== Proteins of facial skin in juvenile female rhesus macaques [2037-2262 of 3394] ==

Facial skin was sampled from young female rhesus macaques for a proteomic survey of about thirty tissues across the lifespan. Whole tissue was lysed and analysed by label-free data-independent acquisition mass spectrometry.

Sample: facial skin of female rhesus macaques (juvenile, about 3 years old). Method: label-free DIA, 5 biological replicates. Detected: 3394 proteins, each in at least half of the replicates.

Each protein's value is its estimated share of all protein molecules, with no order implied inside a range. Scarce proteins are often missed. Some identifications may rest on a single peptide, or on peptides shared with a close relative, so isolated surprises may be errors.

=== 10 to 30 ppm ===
• A0A0H4LFP0 – Immunglobulin light chain variable region
• A0A1D5Q182
• A0A1D5Q360
• A0A1D5Q516
• A0A1D5Q9A9
• A0A1D5QBE1
• A0A1D5QC08
• A0A1D5QG32
• A0A1D5QGF0
• A0A1D5QGS1
• A0A1D5QKA9
• A0A1D5QQI2
• A0A1D5QRV5
• A0A1D5R5H2
• A0A1D5R708
• A0A1D5RCH0
• ALDH16A1 – Aldehyde dehydrogenase family 16 member A1
• ATAD3A – ATPase family AAA domain-containing protein 3B
• ATP1B3 – Sodium/potassium-transporting ATPase subunit beta
• BCKDHB – 3-methyl-2-oxobutanoate dehydrogenase (2-methylpropanoyl-transferring)
• CD34 – CD34 molecule
• CHCHD7 – Coiled-coil-helix-coiled-coil-helix domain-containing protein 7
• CNPY4 – Canopy FGF signaling regulator 4
• COPS8 – COP9 signalosome complex subunit 8
• CORO1A – Coronin
• CSPG4 – Chondroitin sulfate proteoglycan 4
• DNAJA3 – DnaJ homolog subfamily A member 3, mitochondrial
• DTNA – Dystrobrevin
• EGK_09527 – Serine/threonine-protein phosphatase 4 regulatory subunit 1
• EGK_10683 – Hormone-sensitive lipase
• EGK_10954 – Peptidase S1 domain-containing protein
• EGK_17820 – Perilipin
• F6TM49
• F6TSA3
• F6ZV06
• F7EEB8
• F7EZU2
• FDFT1 – Squalene synthase
• FLOT1 – Flotillin
• GLA – Alpha-galactosidase
• GNAI1 – Guanine nucleotide-binding protein G(i) subunit alpha-1
• GPHN – Gephyrin
• GRN – Progranulin
• HINT2 – Histidine triad nucleotide binding protein 2
• KRT80 – Keratin 80
• LOC106994543 – Serpin domain-containing protein
• LOC695047 – Regulator of solute carriers 1
• MRI1 – Methylthioribose-1-phosphate isomerase
• MRPL23 – Large ribosomal subunit protein uL23m
• MYH4 – Myosin heavy chain 4
• MYOZ2 – Myozenin 2
• PC – Pyruvate carboxylase
• PCNA – DNA sliding clamp PCNA
• PHKG1 – phosphorylase kinase
• PICALM – Phosphatidylinositol-binding clathrin assembly protein
• PKLR – Pyruvate kinase
• PLPP3 – Phospholipid phosphatase 3
• POLR1D – DNA-directed RNA polymerases I and III subunit RPAC2
• PRAF2 – PRA1 family protein
• PSMD13 – 26S proteasome non-ATPase regulatory subunit 13
• PSMD7 – 26S proteasome non-ATPase regulatory subunit 7
• RAB22A – RAB22A, member RAS onco family
• SBDS – Ribosome maturation protein SBDS
• STAT3 – Signal transducer and activator of transcription
• SUGT1 – Protein SGT1 homolog
• TRIM25 – E3 ubiquitin/ISG15 ligase TRIM25
• UFL1 – E3 UFM1-protein ligase 1
• VPS11 – Vacuolar protein sorting-associated protein 11 homolog
• WFDC12 – WAP four-disulfide core domain protein 12

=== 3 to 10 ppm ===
• A0A1D5Q0R1
• A0A1D5Q2F0
• A0A1D5Q4I5
• A0A1D5Q4S4
• A0A1D5Q5H1
• A0A1D5Q7D1
• A0A1D5Q7F7
• A0A1D5Q8L9
• A0A1D5Q938
• A0A1D5Q9P4
• A0A1D5QG92
• A0A1D5QGV5
• A0A1D5QJW4
• A0A1D5QMZ9
• A0A1D5QRP0
• A0A1D5QUX5
• A0A1D5QV72
• A0A1D5QX04
• A0A1D5R6H8
• A0A1D5RAG9
• A0A1D5RAS0
• A0A1D5RBQ9
• A0A1D5RD96
• A0A1D5RGK5
• A0A1D5RHJ9
• A0A1D5RHL0
• A0A1D5RJ26
• ABCE1 – ATP-binding cassette sub-family E member 1
• ACOT9 – Acyl-CoA thioesterase 9
• ADA – Adenosine deaminase
• ANXA3 – Annexin
• AQR – RNA helicase aquarius
• ARRB1 – Beta-arrestin-1
• ASS1 – Argininosuccinate synthase
• ATP6V0A1 – V-type proton ATPase subunit a
• C2 – Complement C2
• CBFB – Core-binding factor subunit beta
• CEBPB – CCAAT/enhancer-binding protein beta
• CES1 – Carboxylic ester hydrolase
• CFH-L – Complement factor H-like protein
• CISD2 – CDGSH iron-sulfur domain-containing protein 2
• CLIC3 – Chloride intracellular channel protein
• COPS7A – COP9 signalosome complex subunit 7a
• CRYL1 – L-gulonate 3-dehydrogenase
• CRYM – Ketimine reductase mu-crystallin
• CSTF2 – Cleavage stimulation factor subunit 2
• CYP27A1 – Cytochrome P450 family 27 subfamily A member 1
• DERA – Deoxyribose-phosphate aldolase
• DLG1 – Disks large homolog 1
• DNAJB4 – DnaJ heat shock protein family (Hsp40) member B4
• DSC2 – Desmocollin 2
• DUSP23 – Dual specificity protein phosphatase 23
• EARS2 – Nondiscriminating glutamyl-tRNA synthetase EARS2, mitochondrial
• EGK_02716 – 5'-3' exoribonuclease
• EGK_04975 – Glypican-1
• EGK_05987 – U4/U6.U5 tri-snRNP-associated 110 kDa protein
• EGK_07119 – Isobutyryl-CoA dehydrogenase, mitochondrial
• EGK_09520 – Gamma-soluble NSF attachment protein
• EGK_09713 – Asparagine--tRNA ligase, cytoplasmic
• EGK_10696 – IRG-type G domain-containing protein
• EGK_13306 – Keratin-associated protein
• EGK_19911 – Retinol-binding protein 4
• EGK_20246 – Ubiquitin-ribosomal protein eS31 fusion protein
• EIF3H – Eukaryotic translation initiation factor 3 subunit H
• EIPR1 – EARP and GARP complex-interacting protein 1
• EPRS – Bifunctional glutamate/proline--tRNA ligase
• ERAP1 – Aminopeptidase
• F6PU89
• F6PUT7
• F6QAL8
• F6QED1
• F6QL03
• F6R2S7
• F6RIU8
• F6SMR4
• F6V585
• F6YKM5
• F7A7F7
• F7EHJ7
• F7HET5
• F7HMG3
• FAM83H – Family with sequence similarity 83 member H
• FHL2 – Four and a half LIM domains 2
• FKBP10 – peptidylprolyl isomerase
• GBE1 – 1,4-alpha-glucan-branching enzyme
• GNA13 – G protein subunit alpha 13
• GPD2 – Glycerol-3-phosphate dehydrogenase
• GPLD1 – Phosphatidylinositol-glycan-specific phospholipase D
• HACL1 – 2-hydroxyacyl-CoA lyase 1
• HERC4 – Probable E3 ubiquitin-protein ligase HERC4
• HIBCH – 3-hydroxyisobutyryl-CoA hydrolase
• HSD17B6 – 17-beta-hydroxysteroid dehydrogenase type 6
• IVD – Isovaleryl-CoA dehydrogenase, mitochondrial
• KLK8 – Kallikrein-8
• KPNA1 – Importin subunit alpha
• LANCL2 – LanC-like protein 2
• LARP4B – La ribonucleoprotein 4B
• LMOD2 – Leiomodin-2
• LOC699924 – pyrroline-5-carboxylate reductase
• LRG1 – Leucine rich alpha-2-glycoprotein 1
• LRRC57 – Leucine-rich repeat-containing protein 57
• LZIC – Protein LZIC
• MAOB – Amine oxidase
• MAP7D1 – MAP7 domain-containing protein 1
• MASP2 – Mannan-binding lectin serine protease 2
• MATN2 – Matrilin-2
• METAP1 – Methionine aminopeptidase
• MRPL13 – Large ribosomal subunit protein uL13m
• MRPS23 – Small ribosomal subunit protein mS23
• MRPS36 – 28S ribosomal protein S36, mitochondrial
• MYH10 – Myosin-10
• MYO6 – Unconventional myosin-VI
• NCAM1 – Neural cell adhesion molecule 1
• NDRG3 – NDRG family member 3
• NIBAN2 – Protein Niban 2
• NOL3 – Nucleolar protein 3
• NPLOC4 – Nuclear protein localization protein 4 homolog
• OAS1 – 2'-5' oligoadenylate synthase
• OXSR1 – Serine/threonine-protein kinase OSR1
• PABPC4 – Polyadenylate-binding protein
• PAPLN – Papilin
• PAPSS1 – Bifunctional 3'-phosphoadenosine 5'-phosphosulfate synthase 1
• PBXIP1 – Pre-B-cell leukemia transcription factor-interacting protein 1
• PDCD10 – Programmed cell death 10
• PHKA1 – Phosphorylase b kinase regulatory subunit
• PITPNA – Phosphatidylinositol transfer protein alpha isoform
• PKN2 – Serine/threonine-protein kinase N2
• PPA2 – Inorganic pyrophosphatase
• PPCS – Phosphopantothenate--cysteine ligase
• PSME2 – Proteasome activator complex subunit 2
• PTBP3 – Polypyrimidine tract-binding protein 3
• PTGES2 – Prostaglandin E synthase 2
• PYGL – Alpha-1,4 glucan phosphorylase
• RAB9A – small monomeric GTPase
• RAP1B – RAP1B, member of RAS onco family
• RBM10 – RNA binding motif protein 10
• RHEB – GTP-binding protein Rheb
• RHOG – Rho-related GTP-binding protein RhoG
• RMDN1 – Regulator of microtubule dynamics protein 1
• SDC1 – Syndecan
• SEC23IP – SEC23-interacting protein
• SEPTIN10 – Septin 10
• SMC3 – Structural maintenance of chromosomes protein
• SNRNP200 – U5 small nuclear ribonucleoprotein 200 kDa helicase
• STX16 – Aminopeptidase like 1
• SUPT16H – FACT complex subunit
• SYTL1 – Synaptotagmin-like protein 1
• TIMM9 – Mitochondrial import inner membrane translocase subunit
• TM9SF2 – Transmembrane 9 superfamily member
• TM9SF3 – Transmembrane 9 superfamily member
• TMEM160 – Transmembrane protein 160
• TMOD1 – Tropomodulin 1
• TWF2 – Twinfilin actin binding protein 2
• UFD1 – Ubiquitin recognition factor in ER associated degradation 1
• YKT6 – Synaptobrevin homolog YKT6
• ZADH2 – 15-oxoprostaglandin 13-reductase
• ZNF185 – Zinc finger protein 185 with LIM domain